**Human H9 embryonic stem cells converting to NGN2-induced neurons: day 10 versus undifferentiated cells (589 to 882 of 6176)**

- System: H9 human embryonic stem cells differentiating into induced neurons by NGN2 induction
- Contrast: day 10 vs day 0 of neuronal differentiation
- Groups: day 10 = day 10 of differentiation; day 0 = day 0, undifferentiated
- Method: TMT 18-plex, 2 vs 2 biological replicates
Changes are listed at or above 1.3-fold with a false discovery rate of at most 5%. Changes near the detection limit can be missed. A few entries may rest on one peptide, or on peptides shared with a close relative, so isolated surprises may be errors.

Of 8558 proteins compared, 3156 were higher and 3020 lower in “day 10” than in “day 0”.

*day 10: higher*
symbol,protein,fold_change
FKBP9,Peptidyl-prolyl cis-trans isomerase FKBP9,7.6x
BRSK1,Serine/threonine-protein kinase BRSK1,7.6x
LAMC1,Laminin subunit gamma-1,7.6x
NGFR,Tumor necrosis factor receptor superfamily member 16,7.6x
RAB8B,Ras-related protein Rab-8B,7.6x
RTN4RL1,Reticulon-4 receptor-like 1,7.6x
GAA,Lysosomal alpha-glucosidase,7.6x
NID2,Nidogen-2,7.6x
TRPM4,Transient receptor potential cation channel subfamily M member 4,7.5x
ATL1,Atlastin-1,7.5x
WFIKKN1,"WAP, Kazal, immunoglobulin, Kunitz and NTR domain-containing protein 1",7.4x
PNPLA8,Calcium-independent phospholipase A2-gamma,7.4x
CKB,Creatine kinase B-type,7.4x
ITGA7,Integrin alpha-7,7.4x
FIGNL2,Fidgetin-like protein 2,7.4x
NIPSNAP3A,Protein NipSnap homolog 3A,7.4x
ARHGEF17,Rho guanine nucleotide exchange factor 17,7.3x
DOCK6,Dedicator of cytokinesis protein 6,7.3x
GPC2,Glypican-2,7.3x
IDS,Iduronate 2-sulfatase,7.3x
NOL4L,"Isoform of Q96MY1, Nucleolar protein 4-like",7.3x
CALM3,Calmodulin-3,7.3x
MTUS2,Microtubule-associated tumor suppressor candidate 2,7.3x
ANKH,Mineralization regulator ANKH,7.3x
TRIM36,E3 ubiquitin-protein ligase TRIM36,7.3x
STS,Steryl-sulfatase,7.2x
ATP2A1,Sarcoplasmic/endoplasmic reticulum calcium ATPase 1,7.1x
KCTD12,BTB/POZ domain-containing protein KCTD12,7.1x
EPM2A,Laforin,7.1x
GNS,N-acetylglucosamine-6-sulfatase,7x
CRELD1,Protein disulfide isomerase CRELD1,7x
MYO18A,Unconventional myosin-XVIIIa,7x
LMBRD2,G-protein coupled receptor-associated protein LMBRD2,7x
ACTN3,Alpha-actinin-3,6.9x
ELAPOR2,Endosome/lysosome-associated apoptosis and autophagy regulator family member 2,6.9x
SLC66A2,Solute carrier family 66 member 2,6.9x
CRMP1,Dihydropyrimidinase-related protein 1,6.9x
EEF1AKMT1,EEF1A lysine methyltransferase 1,6.8x
GDAP1L1,Ganglioside-induced differentiation-associated protein 1-like 1,6.8x
SERPINI1,Neuroserpin,6.8x
COL4A2,Collagen alpha-2(IV) chain,6.8x
RAPGEF5,Rap guanine nucleotide exchange factor 5,6.8x
FBXL2,F-box/LRR-repeat protein 2,6.8x
CRYL1,Lambda-crystallin homolog,6.8x
FBXO4,F-box only protein 4,6.8x
NCAM2,Neural cell adhesion molecule 2,6.8x
SLC44A2,Choline transporter-like protein 2,6.8x
DLC1,Rho GTPase-activating protein 7,6.7x
GALNT5,Polypeptide N-acetylgalactosaminyltransferase 5,6.7x
AGPAT2,1-acyl-sn-glycerol-3-phosphate acyltransferase beta,6.7x
HSPA12A,Heat shock 70 kDa protein 12A,6.7x
KCNC1,Voltage-gated potassium channel KCNC1,6.6x
STMN2,Stathmin-2,6.6x
ACTB,"Isoform of P60709, Actin, cytoplasmic 1",6.6x
EVL,Ena/VASP-like protein,6.6x
ABCA3,Phospholipid-transporting ATPase ABCA3,6.5x
PTGR3,Prostaglandin reductase 3,6.5x
TMEFF1,Tomoregulin-1,6.5x
EPB41,Protein 4.1,6.5x
ROBO2,Roundabout homolog 2,6.5x
GSTM2,Glutathione S-transferase Mu 2,6.5x
HAGH,"Hydroxyacylglutathione hydrolase, mitochondrial",6.5x
PDE1C,"Dual specificity calcium/calmodulin-dependent 3',5'-cyclic nucleotide phosphodiesterase 1C",6.5x
GRM4,Metabotropic glutamate receptor 4,6.5x
SYT7,Synaptotagmin-7,6.4x
PCLO,Protein piccolo,6.4x
TCEAL1,Transcription elongation factor A protein-like 1,6.4x
NRBP2,Nuclear receptor-binding protein 2,6.4x
LIX1L,LIX1-like protein,6.4x
DDAH2,Putative hydrolase DDAH2,6.4x
ST3GAL3,"CMP-N-acetylneuraminate-beta-1,4-galactoside alpha-2,3-sialyltransferase",6.4x
CADM2,Cell adhesion molecule 2,6.4x
STXBP5L,Syntaxin-binding protein 5-like,6.4x
ACTN4,Alpha-actinin-4,6.3x
ANKRD44,Serine/threonine-protein phosphatase 6 regulatory ankyrin repeat subunit B,6.3x
LRRC57,Leucine-rich repeat-containing protein 57,6.3x
FAM110A,Protein FAM110A,6.3x
STMN1,Stathmin,6.3x
MVB12B,Multivesicular body subunit 12B,6.3x
DET1,DET1 homolog,6.3x
SCG3,Secretogranin-3,6.3x
CRAT,Carnitine O-acetyltransferase,6.3x
RIMS1,Regulating synaptic membrane exocytosis protein 1,6.3x
ADAM11,Disintegrin and metalloproteinase domain-containing protein 11,6.2x
TANC2,Protein TANC2,6.2x
E2F1,Transcription factor E2F1,6.2x
TMEM176B,Transmembrane protein 176B,6.2x
FBXL17,F-box/LRR-repeat protein 17,6.2x
DLG4,Disks large homolog 4,6.2x
SNX30,Sorting nexin-30,6.2x
BACE1,Beta-secretase 1,6.2x
SNX18,Sorting nexin-18,6.1x
SETBP1,SET-binding protein,6.1x
FAM89A,Protein FAM89A,6.1x
OBSCN,Obscurin,6.1x
PABPC5,Polyadenylate-binding protein 5,6.1x
CDH7,Cadherin-7,6.1x
GNAO1,Guanine nucleotide-binding protein G(o) subunit alpha,6.1x
SESN3,Sestrin-3,6.1x
DIP2C,Disco-interacting protein 2 homolog C,6x
WDR47,WD repeat-containing protein 47,6x
CFL2,Cofilin-2,6x
ZFTA,Zinc finger translocation-associated protein,6x
NNT,"NAD(P) transhydrogenase, mitochondrial",6x
ENTPD5,Nucleoside diphosphate phosphatase ENTPD5,6x
SIRT2,NAD-dependent protein deacetylase sirtuin-2,6x
SIX2,Homeobox protein SIX2,6x
LSAMP,Limbic system-associated membrane protein,6x
CD99,CD99 antigen,6x
CELSR3,Cadherin EGF LAG seven-pass G-type receptor 3,6x
SYNE1,Nesprin-1,6x
PABIR2,PABIR family member 2,5.9x
CDH6,Cadherin-6,5.9x
CRPPA,D-ribitol-5-phosphate cytidylyltransferase,5.9x
PEX19,Peroxisomal biogenesis factor 19,5.9x
TRAK1,Trafficking kinesin-binding protein 1,5.9x
DPP10,Inactive dipeptidyl peptidase 10,5.9x
ALDH5A1,"Succinate-semialdehyde dehydrogenase, mitochondrial",5.9x
ANKRD13D,Ankyrin repeat domain-containing protein 13D,5.9x
CBARP,Voltage-dependent calcium channel beta subunit-associated regulatory protein,5.9x
GPD1L,Glycerol-3-phosphate dehydrogenase 1-like protein,5.9x
RFLNA,Refilin-A,5.9x
TINAGL1,Tubulointerstitial nephritis antigen-like,5.8x
DPYD,Dihydropyrimidine dehydrogenase [NADP(+)],5.8x
UNC45B,Protein unc-45 homolog B,5.8x
DMXL2,"Isoform of Q8TDJ6, DmX-like protein 2",5.8x
MYO7A,Unconventional myosin-VIIa,5.8x
MAML3,Mastermind-like protein 3,5.8x
L1CAM,Neural cell adhesion molecule L1,5.7x
FBXL20,F-box/LRR-repeat protein 20,5.7x
HID1,Protein HID1,5.7x
IGDCC3,Immunoglobulin superfamily DCC subclass member 3,5.7x
PDLIM4,PDZ and LIM domain protein 4,5.7x
TUBB4A,Tubulin beta-4A chain,5.7x
SLC25A20,Mitochondrial carnitine/acylcarnitine carrier protein,5.7x
MARCKS,Myristoylated alanine-rich C-kinase substrate,5.7x
IQSEC1,IQ motif and SEC7 domain-containing protein 1,5.7x
ARSB,Arylsulfatase B,5.7x
ONECUT2,One cut domain family member 2,5.7x
NAPB,Beta-soluble NSF attachment protein,5.7x
GARNL3,GTPase-activating Rap/Ran-GAP domain-like protein 3,5.6x
KHDRBS2,"KH domain-containing, RNA-binding, signal transduction-associated protein 2",5.6x
CHRD,Chordin,5.6x
GGACT,Gamma-glutamylaminecyclotransferase,5.6x
AKT1,RAC-alpha serine/threonine-protein kinase,5.6x
RAI1,Retinoic acid-induced protein 1,5.6x
HIVEP2,Transcription factor HIVEP2,5.6x

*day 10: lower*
gene,name,fold_change
ESF1,ESF1 homolog,5.9x
WDR43,WD repeat-containing protein 43,5.9x
STX3,Syntaxin-3,5.8x
RAB20,Ras-related protein Rab-20,5.8x
LYAR,Cell growth-regulating nucleolar protein,5.8x
CHEK1,Serine/threonine-protein kinase Chk1,5.8x
NAT10,RNA cytidine acetyltransferase,5.8x
C1GALT1,Glycoprotein-N-acetylgalactosamine 3-beta-galactosyltransferase 1,5.8x
UTP20,Small subunit processome component 20 homolog,5.8x
DSE,Dermatan-sulfate epimerase,5.8x
ATP1A2,Sodium/potassium-transporting ATPase subunit alpha-2,5.8x
ARMCX2,Armadillo repeat-containing X-linked protein 2,5.8x
FOXO1,Forkhead box protein O1,5.7x
DIAPH3,Protein diaphanous homolog 3,5.7x
ZNRD2,Protein ZNRD2,5.7x
PDZD4,PDZ domain-containing protein 4,5.7x
MUTYH,Adenine DNA glycosylase,5.7x
NLGN3,Neuroligin-3,5.6x
POLR1E,DNA-directed RNA polymerase I subunit RPA49,5.6x
TMT1A,Thiol S-methyltransferase TMT1A,5.6x
TACC3,Transforming acidic coiled-coil-containing protein 3,5.6x
ZNF483,Zinc finger protein 483,5.6x
FBXO17,F-box only protein 17,5.6x
APOE,Apolipoprotein E,5.6x
ZIC2,Zinc finger protein ZIC 2,5.6x
TMEM39A,Transmembrane protein 39A,5.6x
VCAN,Versican core protein,5.5x
MAGEA4,Melanoma-associated antigen 4,5.5x
PLD2,Phospholipase D2,5.5x
MAPK6,Mitogen-activated protein kinase 6,5.5x
NOS1AP,Carboxyl-terminal PDZ ligand of neuronal nitric oxide synthase protein,5.5x
IQGAP2,Ras GTPase-activating-like protein IQGAP2,5.5x
OIP5,Protein Mis18-beta,5.5x
AP1G2,AP-1 complex subunit gamma-like 2,5.4x
DDX18,ATP-dependent RNA helicase DDX18,5.4x
ST6GAL1,"Beta-galactoside alpha-2,6-sialyltransferase 1",5.4x
ITGA2,Integrin alpha-2,5.4x
KIF14,Kinesin-like protein KIF14,5.4x
CTNNAL1,Alpha-catulin,5.4x
RAD54L,DNA repair and recombination protein RAD54-like,5.4x
NUP35,Nucleoporin NUP35,5.3x
AKNA,Microtubule organization protein AKNA,5.3x
USP28,Ubiquitin carboxyl-terminal hydrolase 28,5.3x
RAD54B,DNA repair and recombination protein RAD54B,5.3x
ARHGAP4,Rho GTPase-activating protein 4,5.3x
SLC19A1,Reduced folate transporter,5.3x
NLN,"Neurolysin, mitochondrial",5.3x
DCAF13,DDB1- and CUL4-associated factor 13,5.3x
ANLN,Anillin,5.3x
IRF4,Interferon regulatory factor 4,5.2x
WDR62,WD repeat-containing protein 62,5.2x
CEBPZ,CCAAT/enhancer-binding protein zeta,5.2x
RRP1,Ribosomal RNA processing protein 1 homolog A,5.2x
LRRN1,Leucine-rich repeat neuronal protein 1,5.2x
UTP15,U3 small nucleolar RNA-associated protein 15 homolog,5.2x
ZNF836,Zinc finger protein 836,5.2x
NSG1,Neuronal vesicle trafficking-associated protein 1,5.2x
MAN2A1,Alpha-mannosidase 2,5.2x
GLI2,Zinc finger protein GLI2,5.2x
DDX47,Probable ATP-dependent RNA helicase DDX47,5.2x
ZNF93,Zinc finger protein 93,5.2x
PDLIM7,PDZ and LIM domain protein 7,5.1x
LHFPL2,LHFPL tetraspan subfamily member 2 protein,5.1x
PRODH,"Proline dehydrogenase 1, mitochondrial",5.1x
ARG2,"Arginase-2, mitochondrial",5.1x
AIFM2,Ferroptosis suppressor protein 1,5.1x
ARHGAP23,Rho GTPase-activating protein 23,5.1x
CEP72,Centrosomal protein of 72 kDa,5.1x
SALL1,Sal-like protein 1,5x
KIF23,Kinesin-like protein KIF23,5x
ARAP1,"Arf-GAP with Rho-GAP domain, ANK repeat and PH domain-containing protein 1",5x
UGP2,UTP--glucose-1-phosphate uridylyltransferase,5x
HERC5,E3 ISG15--protein ligase HERC5,5x
CALD1,Caldesmon,5x
ENPP1,Ectonucleotide pyrophosphatase/phosphodiesterase family member 1,5x
FOXA3,Hepatocyte nuclear factor 3-gamma,5x
MYBBP1A,Myb-binding protein 1A,5x
ZNF670,Zinc finger protein 670,5x
IGSF21,Immunoglobulin superfamily member 21,5x
JARID2,Protein Jumonji,5x
ARHGAP19,Rho GTPase-activating protein 19,5x
PLIN2,Perilipin-2,5x
SPOUT1,28S rRNA (uridine-N(3))-methyltransferase,5x
ID1,DNA-binding protein inhibitor ID-1,4.9x
LRRC59,Leucine-rich repeat-containing protein 59,4.9x
VCL,Vinculin,4.9x
TYRO3,Tyrosine-protein kinase receptor TYRO3,4.9x
LSG1,Large subunit GTPase 1 homolog,4.9x
EHD2,EH domain-containing protein 2,4.9x
NOL10,Nucleolar protein 10,4.9x
SERPINE2,Glia-derived nexin,4.9x
CARMIL2,"Capping protein, Arp2/3 and myosin-I linker protein 2",4.9x
P3H3,Prolyl 3-hydroxylase 3,4.9x
AMMECR1,Nuclear protein AMMECR1,4.9x
DNAJB6,DnaJ homolog subfamily B member 6,4.9x
KNOP1,Lysine-rich nucleolar protein 1,4.9x
OGDHL,"2-oxoglutarate dehydrogenase-like, mitochondrial",4.9x
TNS3,Tensin-3,4.8x
MIS18A,Protein Mis18-alpha,4.8x
CDC123,Translation initiation factor eIF2 assembly protein,4.8x
APOL2,Apolipoprotein L2,4.8x
LYN,Tyrosine-protein kinase Lyn,4.8x
NPAT,Protein NPAT,4.8x
TFB1M,"Dimethyladenosine transferase 1, mitochondrial",4.8x
POLQ,DNA polymerase theta,4.8x
CDC7,Cell division cycle 7-related protein kinase,4.8x
ECT2,Protein ECT2,4.8x
CPT1A,"Carnitine O-palmitoyltransferase 1, liver isoform",4.7x
FASN,Fatty acid synthase,4.7x
TARBP1,tRNA (guanosine(18)-2'-O)-methyltransferase TARBP1,4.7x
C1GALT1C1,C1GALT1-specific chaperone 1,4.7x
TPBG,Trophoblast glycoprotein,4.7x
PTPN6,Tyrosine-protein phosphatase non-receptor type 6,4.7x
ZNF511,Zinc finger protein 511,4.7x
ARFGEF3,Brefeldin A-inhibited guanine nucleotide-exchange protein 3,4.7x
RAB34,Ras-related protein Rab-34,4.6x
NUP153,Nuclear pore complex protein Nup153,4.6x
ETS1,Protein C-ets-1,4.6x
MGAT1,"Alpha-1,3-mannosyl-glycoprotein 2-beta-N-acetylglucosaminyltransferase",4.6x
KPNA2,Importin subunit alpha-1,4.6x
NOL6,Nucleolar protein 6,4.6x
RBM19,Probable RNA-binding protein 19,4.6x
FREM2,FRAS1-related extracellular matrix protein 2,4.6x
AK7,Adenylate kinase 7,4.6x
DHX33,ATP-dependent RNA helicase DHX33,4.6x
FAM111A,Serine protease FAM111A,4.6x
CENPU,Centromere protein U,4.6x
PLTP,Phospholipid transfer protein,4.6x
ITM2A,Integral membrane protein 2A,4.6x
GPC3,Glypican-3,4.6x
IQGAP1,Ras GTPase-activating-like protein IQGAP1,4.6x
TAGLN2,Transgelin-2,4.5x
EIF5B,Eukaryotic translation initiation factor 5B,4.5x
MYORG,Myogenesis-regulating glycosidase,4.5x
INCENP,Inner centromere protein,4.5x
PRKCZ,Protein kinase C zeta type,4.5x
CRYM,Ketimine reductase mu-crystallin,4.5x
TUB,Tubby protein homolog,4.5x
CHDH,"Choline dehydrogenase, mitochondrial",4.5x
TAP1,Antigen peptide transporter 1,4.5x
ATP2A3,Sarcoplasmic/endoplasmic reticulum calcium ATPase 3,4.5x
SRPK1,SRSF protein kinase 1,4.5x
FAR1,Fatty acyl-CoA reductase 1,4.5x
OPLAH,5-oxoprolinase,4.5x
B4GALT5,"Beta-1,4-galactosyltransferase 5",4.5x
PDP2,"[Pyruvate dehydrogenase [acetyl-transferring]]-phosphatase 2, mitochondrial",4.5x
UTP18,U3 small nucleolar RNA-associated protein 18 homolog,4.5x